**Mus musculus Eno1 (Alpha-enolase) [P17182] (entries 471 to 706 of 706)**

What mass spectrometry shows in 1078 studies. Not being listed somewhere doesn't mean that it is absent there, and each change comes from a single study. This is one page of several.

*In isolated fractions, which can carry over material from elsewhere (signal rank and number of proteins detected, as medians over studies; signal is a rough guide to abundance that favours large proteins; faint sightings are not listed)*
striatum synaptosomes, synaptosomes	#46 of 2500 (1 study)
skeletal muscle, soluble fraction	#51 of 3100 (1 study)
T-cell blasts, exosomes	#52 of 3100 (1 study)
pancreatic stellate cells, culture medium	#15 of 260 (1 study)
4T1 cells, big extracellular vesicles	#24 of 620 (1 study)
E0771 LM2 cells, plasma membrane	#56 of 3300 (1 study)
liver, extracellular vesicles	#36 of 1400 (1 study)
early differentiated embryonic stem cells, chromatin	#64 of 4200 (1 study)
B16-F1 cells, extracellular vesicles	#38 of 1500 (1 study)
skeletal muscle, cytosol	#39 of 1500 (1 study)
brain, amyloid plaques	#25 of 610 (1 study)
Melan-a cells, culture medium	#30 of 850 (1 study)
striatum, synaptic mitochondria	#33 of 1000 (1 study)
kidney, ribosomes	#19 of 310 (1 study)
embryonic stem cells, chromatin	#64 of 3500 (5 studies, 37 to 630)
RAW264.7 cells, phagosomes	#58 of 2800 (1 study)
lung, soluble fraction	#49 of 1900 (1 study)
RAW264.7 cells, extracellular vesicles	#36 of 930 (1 study)
brain endothelial cells, culture medium	#53 of 2000 (1 study)
dental epithelium, nucleus	#53 of 2000 (1 study)
67NR cells, extracellular vesicles	#27 of 510 (1 study)
T cells, extracellular vesicles	#30 of 620 (1 study)
B16-F1R2 cells, extracellular vesicles	#49 of 1500 (1 study)
gonadal white adipocytes, culture medium	#100 of 6900 (1 study)
iKras PDAC cells, RNA-bound proteins (OOPS interface)	#59 of 2200 (1 study)
brain endothelial cells, extracellular vesicles	#90 of 4900 (1 study)
hippocampus, P2 membrane fraction	#70 of 2900 (1 study)
kidney, nuclear extract	#110 of 7200 (1 study)
striatum, crude synaptosomes	#39 of 830 (1 study)
intestinal organoids, mitochondria	#72 of 2700 (1 study)
striatum, synaptosomes	#92 of 4300 (2 studies, 92 to 93)
brain, synaptosomes	#62 of 1800 (1 study)
spinal cord, insoluble fraction	#91 of 3800 (1 study)
frontal cortex, synaptosomes	#81 of 3000 (1 study)
hippocampus, synaptic membranes	#81 of 2900 (1 study)
K7M2 cells, extracellular vesicles	#42 of 700 (1 study)
blood plasma, extracellular vesicles	#63 of 1500 (1 study)
skeletal muscle, myofibrillar fraction	#53 of 1100 (1 study)
brain, ribosomes	#32 of 340 (1 study)
brain, membranes	#100 of 3700 (4 studies, 7 to 250)
lung, insoluble fraction	#79 of 2000 (1 study)
4T1 cells, microvesicles	#39 of 460 (1 study)
lung, nuclear extract	#160 of 7400 (1 study)
lens, cytoskeleton	#26 of 200 (1 study)
TKE2 cells, extracellular vesicles	#69 of 1200 (1 study)
striatum, synaptic membranes	#100 of 2700 (2 studies, 73 to 140)
reprogrammed hepatocytes, culture medium	#84 of 1700 (1 study)
brain, mitochondrial-derived vesicles	#38 of 330 (1 study)
skeletal muscle, insoluble fraction	#89 of 1800 (1 study)
prefrontal cortex, synaptic membranes	#120 of 3100 (1 study)
dermal microvascular endothelial cells, extracellular vesicles	#120 of 3300 (1 study)
mesothelial cells, membranes	#170 of 6000 (1 study)
keratinocytes, culture medium	#40 of 330 (1 study)
lens, membranes	#40 of 330 (1 study)
RAW264.7 cells, exosomes	#64 of 790 (1 study)
embryonic stem cells, acid-extracted histones	#64 of 720 (2 studies, 21 to 110)
gastrocnemius muscle, soluble fraction	#160 of 4300 (1 study)
C2C12 cells, extracellular vesicles	#58 of 540 (1 study)
mouse embryonic fibroblasts, extracellular vesicles	#49 of 380 (1 study)
liver, nuclear extract	#200 of 6500 (1 study)
primary hepatocytes, culture medium	#140 of 2900 (1 study)
primary neurons, culture medium	#56 of 470 (1 study)
mast cell intracellular traps, secretome	#55 of 440 (1 study)
dermal fibroblasts, culture medium	#59 of 510 (3 studies, 58 to 68)
heart left ventricle, soluble fraction	#170 of 3800 (1 study)
MC3T3-E1 osteoblasts, extracellular vesicles	#76 of 650 (1 study)
liver, ribosomes	#51 of 280 (1 study)
mast cells, secretome	#59 of 340 (1 study)
cerebral cortex, synaptic fraction	#130 of 1700 (1 study)
cerebral cortex, synaptic membranes	#110 of 1100 (1 study)
heart, decellularized extracellular matrix	#170 of 2600 (1 study)
hepatic stellate cells, membranes	#200 of 3900 (1 study)
triceps brachii muscle, soluble fraction	#92 of 720 (1 study)
Engelbreth-Holm-Swarm sarcoma, extracellular matrix	#140 of 1600 (1 study)
primary hepatocytes, insoluble fraction	#170 of 2200 (1 study)
placenta, extracellular vesicles	#140 of 1200 (1 study)
embryonic stem cells, nucleus	#260 of 4200 (3 studies, 7 to 500)
brain, nucleus	#220 of 3100 (1 study)
forebrain, integral membranes	#190 of 1900 (1 study)
triceps brachii muscle, myofibrillar fraction	#91 of 460 (1 study)
sciatic nerve, myelin	#140 of 1000 (1 study)
MC3T3-E1 cells, matrix vesicles	#180 of 1600 (1 study)
brain, RNA-bound proteins (XRNAX)	#110 of 670 (1 study)
embryonic stem cells, nuclear extract	#250 of 3200 (2 studies, 63 to 440)
embryonic stem cells, mitotic chromosomes	#260 of 3100 (1 study)
small intestinal epithelial cells, membranes	#380 of 6400 (1 study)
hippocampus, plaque penumbra 2	#99 of 440 (1 study)
C2C12 cells, nucleus	#390 of 5800 (1 study)
testis, 80S ribosomes	#190 of 1400 (1 study)
GT1-7 cells, light organelle pellet	#320 of 3500 (1 study)
bone marrow-derived macrophages, phagosomes	#250 of 2100 (1 study)
spleen, integral membranes	#260 of 2200 (1 study)
tail tendon, soluble fraction	#290 of 2600 (1 study)
Neuro-2a cells, insoluble fraction	#170 of 800 (1 study)
COPI vesicles	#140 of 560 (1 study)
urinary bladder, integral membranes	#260 of 1800 (1 study)
heart, membranes	#380 of 3800 (2 studies, 180 to 580)
liver, extracellular matrix	#330 of 2800 (1 study)
brown adipose tissue, mitochondria	#220 of 1200 (5 studies, 100 to 320)
liver, nucleus	#340 of 2800 (1 study)
liver, mitochondria	#300 of 2100 (4 studies, 81 to 430)
heart, mitochondria	#310 of 2000 (3 studies, 270 to 470)
pluripotent stem cells, chromatin	#530 of 5600 (1 study)
B16-F10 cells, protein aggregates	#270 of 1400 (1 study)
neocortex, 80S ribosomes	#360 of 2200 (1 study)
embryonic stem cells, cell surface	#240 of 1000 (1 study)
lung, extracellular vesicles	#480 of 3600 (1 study)
tail tendon, high salt/SDS extract	#290 of 1100 (1 study)
brown adipocytes, mitochondria	#500 of 3200 (1 study)
GT1-7 cells, mitochondria	#550 of 3400 (1 study)
J774 macrophages, light membranes	#520 of 3100 (1 study)
kidney, integral membranes	#400 of 1700 (1 study)
hippocampus, autophagic vesicles	#410 of 1800 (1 study)
lung, integral membranes	#460 of 2200 (1 study)
bone marrow-derived dendritic cells, phagosomes	#470 of 2300 (1 study)
neocortex, polysomes	#440 of 2000 (1 study)
kidney, mitochondria	#410 of 1600 (1 study)
intestine, integral membranes	#560 of 1900 (1 study)

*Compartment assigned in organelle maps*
cytosol	E14TG2a cells, RAW264.7 cells

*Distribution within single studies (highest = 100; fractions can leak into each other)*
4-cell embryo 100, morula 91, late 2-cell embryo 83, 8-cell embryo 81, down to blastocyst 38
cultured microglia 100, microglia 36, BV-2 cells 31
skeletal muscle 100, brain 73, stomach 58, gonadal adipose tissue 57, down to small intestine 14
fractions of neural stem cells: cytosol 100, whole 59, nucleus 8
rod photoreceptors 100, cone photoreceptors 64, retina 42
fractions of 4T1 cells: 2800 g pellet 100, large extracellular vesicles 97, small extracellular vesicles 57, blebbisomes 54, down to motile vesicles 22

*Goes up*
3T3-L1 adipocytes differentiated in culture; Lactobacillus reuteri lysate vs untreated, day 8 of differentiation: 1.6x (n=4)
amniotic fluid of mouse fetuses; day 15 vs day 13: 1.8x (n=3)
B cells purified from lymph nodes of adult C57BL/6 mice; anti-IgM + anti-CD40 (40 h) vs naive: 1.6x (n=3)
B cells purified from lymph nodes of adult C57BL/6 mice; anti-IgM + anti-CD40 + IL-4 (40 h) vs naive: 1.6x (n=3)
single pre-implantation mouse embryos; mTOR inhibitor (5 days) vs normal E4.5: 1.5x (n=4)
blood plasma of C57BL/6J wild-type mice; Candida albicans infection vs naive, in wild-type mice: 5.2x (n=6)
blood plasma of 8-week-old C57BL/6J wild-type mice; yeast infection (72 h) vs naive, in wild-type mice: 5.2x (n=6)
blood plasma of haptoglobin-knockout mice; 12 days after Trypanosoma brucei brucei infection vs before infection, in haptoglobin-knockout mice: 2x (n=3)
TCA/acetone-precipitated serum of adult male DBA/2 mice; malaria-associated ARDS at 7 days post-infection vs uninfected control: 12x (n=4)
TCA/acetone-precipitated serum of adult male DBA/2 mice; malaria-associated ARDS at 9 days post-infection vs uninfected control: 5.3x (n=4)
sorted CD45-intermediate B220-intermediate IgM-negative pro- and pre-B cell precursors from bone marrow of mice; leukemia with heterozygous mutant IL7R vs control pro/pre-B cells: 1.6x (n=3)
sorted CD45-intermediate B220-intermediate IgM-negative pro- and pre-B cell precursors from bone marrow of mice; leukemia with homozygous mutant IL7R vs control pro/pre-B cells: 1.5x (n=3)
brain of C57BL/6J mice; 4 weeks vs 1 week of age: 2.5x (n=9)
bronchoalveolar lavage fluid of mice; LPS (48 h) vs unchallenged, wild type mice: 2.6x
bronchoalveolar lavage fluid of mice; LPS (48 h) vs unchallenged, mannose receptor knockout mice: 2.5x
crude mitochondrial fraction from brown adipose tissue of adult mice; cold (6 °C) for 7 days vs thermoneutrality (30 °C): 1.7x (n=3)
EpCAM+ colonic epithelial cells sorted from distal colon of C57BL/6 mice; C. rodentium-attached vs non-attached cells, wild-type infection at 6 dpi: 1.5x (n=3)
EpCAM+ colonic epithelial cells sorted from distal colon of C57BL/6 mice; C. rodentium-attached vs non-attached cells, CRM12 infection at 6 dpi: 1.3x (n=3)
conditioned Opti-MEM medium (secretome) of doxycycline-induced Cas9 mouse embryonic fibroblasts; Dmxl1 and Dmxl2 double knockout vs control sgRNA: 1.6x (n=5)
mouse embryonic stem cell lines cultured in 2i medium without feeders; NOD vs B6 strain background: 1.3x (n=9)
neutrophils differentiated from mouse Hoxb8 cells for 4 days vs mouse Hoxb8 cell-derived progenitors, before differentiation; day 4 neutrophils vs day 0 progenitors, control cells: 2x (n=3)
paraffin-embedded ileum of female C57BL/6 mice; Schistosoma mansoni infection (7 weeks) vs uninfected: 1.7x (n=3)
culture medium of mini-gut organoids grown from mouse Lgr5+ intestinal stem cells; differentiated enterocyte-like state (Wnt inhibition with IWP-2) vs crypt-like state (Wnt stimulation with CHIR99021): 1.7x (n=2)
kidney of C57BL/6J mice; 4 weeks vs 1 week of age: 2.1x (n=10)
whole lenses of postnatal day 1 C57BL/6J mice vs whole lenses of embryonic day 15.5 C57BL/6J mice; postnatal day 1 vs embryonic day 15.5, wild type: 1.4x (n=3)
cytoplasmic fraction of livers from 3-month-old C57BL/6 mice; hepatocyte-specific Atg7 knockout vs control: 1.5x
lung of adult C57BL/6J mice; bleomycin (21 days) vs PBS, in wild type: 1.3x (n=3)
cultured primary mouse mast cells; IgE, IL-4 and IL-33 vs untreated: 1.6x (n=4)
matrix vesicles isolated from extracellular matrix of MC3T3-E1 mouse osteoblast cultures; day 21 vs day 7 of osteogenic differentiation: 1.4x (n=3)
CD11b-positive microglia isolated from cerebrum of mice; APP NL-G-F knock-in vs wild type, 12 months old: 1.5x (n=3)
purified monocytic myeloid-derived suppressor cells differentiated ex vivo from bone marrow of C57BL/6 mice vs ex vivo differentiated bone marrow-derived myeloid cells of C57BL/6 mice cultured in B16F0-MCSF conditioned medium; monocytic MDSC vs TAM: 2.6x (n=3)
oocytes isolated from mouse ovaries; postnatal day 15 vs day 10: 1.6x (n=6)
pancreatic islets of female mice; beta-cell Vps41 knockout vs floxed control: 1.7x (n=3)
primary hepatocytes isolated from liver of adult male C57BL/6NTac mice and 2D-cultured vs liver of adult male C57BL/6NTac mice; 24 h 2D culture of primary hepatocytes vs whole liver: 1.5x (n=8)
phagosomes isolated from RAW264.7 mouse macrophages; IFN-γ activation vs resting: 2.1x (n=3)
back skin of adult mice; imiquimod with vehicle gel vs vehicle gel only: 1.8x (n=6)
tears of adult male mice; corneal abrasion (18 h) vs basal, in Pax6+/- mutant mice: 2.2x (n=5)

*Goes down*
primary B cells from mouse lymph nodes, activated in culture; LPS + IL-4 stimulation vs naive: 1.9x (n=3)
primary B cells from mouse lymph nodes; activated vs naive: 1.7x (n=3)
CD19+ B cells sorted from lymph nodes of adult C57BL/6 mice; LPS and IL-4 (24 h) vs naive: 1.7x (n=3)
blastocysts from C57BL/6J female x PWK/PhJ male mice, cultured in vitro from 8-cell embryos vs full-grown oocytes of C57BL/6J female mice; blastocyst vs full-grown oocyte: 2.6x (n=2)
myelin purified from brains of mice; Fa2h knockout vs wild type, at 13 months of age: 1.5x (n=3)
interscapular brown adipose tissue of mice; high-fat diet vs normal chow diet: 1.4x (n=4)
conditioned serum-free medium of differentiated C2C12 myotubes; insulin (10 nM, 6 h) vs untreated: 1.6x (n=5)
primary CD4+ T cells from mice transduced with an empty vector; CD3/CD28 activation for 24 h vs non-stimulated, empty vector: 1.7x (n=4)
primary CD4+ T cells from mice transduced with an empty vector; CD3/CD28 activation for 48 h vs non-stimulated, empty vector: 1.8x (n=4)
activated CD8+ T cells from mice; NAE1 knockout vs wild type: 1.6x (n=4)
decellularized extracellular matrix of colon from mice; DSS colitis day 80 vs healthy: 2.1x (n=5)
EpCAM+ colonic epithelial cells sorted from distal colon of C57BL/6 mice; wild-type C. rodentium-attached cells (6 dpi) vs uninfected: 1.7x (n=3)
EpCAM+ colonic epithelial cells sorted from distal colon of C57BL/6 mice; CRM12 C. rodentium-attached cells (6 dpi) vs uninfected: 1.7x (n=3)
cultured mouse cells with wild-type ZNG1; Beng50 vs untreated, wild-type cells: 1.6x (n=4)
mouse embryonic fibroblasts and early iPSC colonies during reprogramming with Yamanaka factors; CYLD-deficient vs wild-type, day 3 of reprogramming: 2.8x (n=3)
mouse embryonic fibroblasts and early iPSC colonies during reprogramming with Yamanaka factors; CYLD-deficient vs wild-type, day 4 of reprogramming: 2.8x (n=3)
chromatin purified by SPACE from 46C mouse embryonic stem cells; 2i + LIF medium vs serum + LIF medium: 2.2x (n=2)
46C mouse embryonic stem cells; 2i + LIF medium vs serum + LIF medium: 1.7x (n=2)
ribosome-associated proteins enriched by RAPIDASH from mouse E14 embryonic stem cells vs ribosome-containing sucrose cushion pellet from mouse E14 embryonic stem cells; RAPIDASH eluate vs sucrose cushion pellet: 1.5x (n=3)
gastrocnemius muscle of adult male mice; COX10 knockout vs wild type: 1.7x (n=3)
hippocampus of mice; 18 months vs 3 months old, wild type: 1.6x (n=4)
inguinal white adipose tissue of adult male C57BL/6J mice; high-fat diet-induced obesity vs chow-fed control: 1.8x (n=5)
intestinal epithelial cells isolated from the colon of mice; wild-type Citrobacter rodentium infection vs uninfected: 1.5x (n=2)
kidney of adult mice; unilateral ureteral obstruction vs sham operation: 1.6x (n=5)
mitochondria isolated from liver of adult C3H/HeJ mice; DEN-induced tumor vs saline-treated liver: 2.2x (n=8)
liver of BALB/c nude mice; SEKI melanoma xenograft cachexia vs tumour-free controls, females: 1.5x (n=2)
liver of BALB/c nude mice; SEKI melanoma xenograft cachexia vs tumour-free controls, males: 1.4x (n=2)
livers of adult female mice after 24 h fasting; hepatocyte Tsc1 knockout with RagA GTP vs wild type: 1.4x (n=4)
cytoplasmic fraction of livers from 3-month-old C57BL/6 mice; p62 T352A knock-in vs p62 wild type, both with hepatocyte Atg7 knockout: 1.6x
quiescent primary lung fibroblasts from mice, grown to confluence in culture; 32 °C vs 37 °C, both in 350 mOsm/l medium: 1.3x (n=2)
mouse MH22a hepatoma cells; tirapazamine-resistant subline (kept in 5 µM tirapazamine) vs parental line: 1.5x (n=3)
oocyte-like cells (mini-oocytes) induced in culture from mouse embryonic stem cells vs fully grown oocytes collected from ovaries of mice; 4F mini-oocytes (day 21) vs in vivo fully grown oocytes: 2x (n=3)
oocyte-like cells (mini-oocytes) induced in culture from mouse embryonic stem cells vs fully grown oocytes collected from ovaries of mice; 8F mini-oocytes (day 21) vs in vivo fully grown oocytes: 1.6x (n=3)
sorted male germ cells from mouse testis; zygotene vs leptotene spermatocytes: 1.6x (n=3)
flow-sorted splenic CD4+ T cells from Plasmodium chabaudi-infected mice at day 6 of infection; activated (CD11a-positive) vs control (CD11a-negative) CD4+ T cells, in P2rx7 knockout mice: 1.7x (n=3)

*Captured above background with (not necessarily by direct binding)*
pull-downs with recombinant human FLNc domains from lysates of differentiated mouse C2 myotubes; FLNc d18-21 pull-down vs FLNc d1-3 pull-down: 9.3x (n=5)
Strep-Tactin pull-downs from long-term expanded primary CD4+ T cells of C57BL/6 mice; CD6-Strep-tag pull-down vs untagged wild-type control, both treated 300 s with pervanadate: 7x (n=9)
affinity pull-downs from cultured mouse cells; TUBA4A pull-down vs GFP alone: 3.6x (n=8)
anti-FLAG pull-downs from mouse embryonic fibroblasts; HDAC1-FLAG pull-down vs control pull-down: 2.3x (n=4)
anti-GR chromatin pull-downs from liver of mice on a high-fat diet vs anti-IgG chromatin pull-downs from liver of mice on a high-fat diet; GR ChIP vs IgG ChIP, high-fat diet: quantified only in HF GR (n=3)
RIME antibody pull-downs from mouse Neuro-2a cells; anti-ARGLU1 pull-down vs IgG, both vehicle-treated: 2.4x (n=2)
streptavidin pull-downs from mouse P19 cells expressing gamma2-COP-ultraID vs streptavidin pull-downs from mouse P19 cells expressing ultraID-Ago2; gamma2-COP-ultraID pull-down vs Ago2-ultraID pull-down, mock-treated: 3.5x (n=3)
nucleic acid affinity pull-downs from lysates of mouse RAW 264.7 macrophages; poly(A:U) vs poly(U): 2.5x (n=4)

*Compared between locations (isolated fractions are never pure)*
extracellular vesicles from mouse 4T1 breast cancer cells; MoVes vs small EVs: 2.3x lower (n=3)
extracellular vesicles from mouse 4T1 breast cancer cells; MoVes vs large EVs: 5x lower (n=3)
Mus musculus brain; pericentric heterochromatin vs whole nuclei, brain: 17x lower (n=3)
Mus musculus; brain capillary fraction vs whole brain lysate: 5x lower (n=4)
Mus musculus; isolated brain endothelial cells vs full brain tissue: 1.8x lower (n=4)
Mus musculus; GFP-positive interneurons vs GFP-negative cells, both sham: 1.8x lower (n=6)
Mus musculus nuclear extract; kidney vs liver, ZT7: 1.8x higher (n=3)
Mus musculus; Lgr5-high cells vs Lgr5-low cells: 1.6x lower (n=12)
hepatocytes sorted by CD73 and E-cadherin from mouse liver; lobule layer 8 vs lobule layer 1: 1.8x higher (n=5)
Mus musculus; liver vs brain: 1.4x lower (n=2)
Mus musculus membranes; lung vs liver: 19x lower (n=3)
Mus musculus nuclear extract; lung vs liver, ZT7: 1.9x higher (n=3)
Mus musculus nuclear extract; lung vs liver, ZT10: 2.2x lower (n=3)
mouse neural stem cells; nucleus vs whole cell input: 7x lower (n=4)
mouse neural stem cells; nucleus vs cytosol: 12x lower (n=4)
Mus musculus; sorted mast cells vs total peritoneal exudate cells: 1.5x lower (n=6)
Mus musculus; podocytes vs endothelial cells: 1.5x higher (n=5)
myosin-heavy-chain-immunolabeled, laser-microdissected skeletal muscle fibers from soleus and tibialis anterior of wild-type mice; type IIb vs type I fibers: 3x higher (n=15)
myosin-heavy-chain-immunolabeled, laser-microdissected skeletal muscle fibers from soleus and tibialis anterior of wild-type mice; type IIx vs type IIb fibers: 1.9x lower (n=13)
Mus musculus; epithelial cell-enriched fraction vs whole jejunum tissue: 2x lower (n=9)

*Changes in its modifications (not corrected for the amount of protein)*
S176 phosphorylation (P17182): mouse 3T3-L1 adipocytes differentiated in culture; dexamethasone vs untreated, both insulin-stimulated: 1.7x lower (n=4)
S176 phosphorylation (P17182): mouse 3T3-L1 adipocytes differentiated in culture; dexamethasone vs untreated, both unstimulated: 1.7x lower (n=4)
S263 phosphorylation (P17182): mouse 3T3-L1 adipocytes differentiated in culture; chronic insulin vs untreated, both insulin-stimulated: 1.5x higher (n=4)
S263 phosphorylation (P17182): mouse NMuMG mammary epithelial cells stably expressing the indicated construct; Fgfr2 lacking exon 18 fused to Bicc1 vs full-length Fgfr2 fused to Bicc1: 1.6x lower (n=3)
S63 phosphorylation (P17182): mouse Ba/F3 cells expressing FLT3-ITD with the insertion in the juxtamembrane domain; quizartinib (24 h) vs untreated: 2.2x higher (n=4)
S79 phosphorylation (P17182): liver of mice; long-acting glucagon analogue vs vehicle, chow diet: 1.6x lower (n=4)
Y189 phosphotyrosine (P17182): mouse NMuMG mammary epithelial cells stably expressing the indicated construct; Fgfr2 lacking exon 18 vs full-length Fgfr2: 1.7x higher (n=3)
Y287 phosphorylation (P17182): mouse NMuMG mammary epithelial cells stably expressing the indicated construct; Fgfr2 lacking exon 18 overexpression vs GFP: quantified only in Fgfr2-dE18 (n=4)
Y287 phosphotyrosine (P17182): mouse NMuMG mammary epithelial cells stably expressing the indicated construct; Fgfr2 lacking exon 18 vs full-length Fgfr2: 3.4x higher (n=3)
Y287 phosphorylation (P17182): mouse NMuMG mammary epithelial cells stably expressing the indicated construct; Fgfr2 lacking exon 18 fused to Bicc1 vs full-length Fgfr2 fused to Bicc1: 2x higher (n=3)
Y44 phosphorylation (P17182): mouse 3T3-L1 adipocytes differentiated in culture; chronic insulin vs untreated, both insulin-stimulated: 2.4x higher (n=4)